5565281 (Ketoreductase domain-containing protein), Aedes aegypti [Q16IJ6]

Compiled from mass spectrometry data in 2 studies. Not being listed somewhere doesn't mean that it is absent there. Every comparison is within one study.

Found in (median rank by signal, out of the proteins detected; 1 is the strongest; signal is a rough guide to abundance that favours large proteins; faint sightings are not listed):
- testis (Aedes aegypti with Wolbachia pipientis) | rank 1100 of 2400 (1 study)
- midgut | rank 1700 of 2900 (1 study)

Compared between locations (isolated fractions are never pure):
- Aedes aegypti | early embryo vs testis | quantified only in testis (n=3)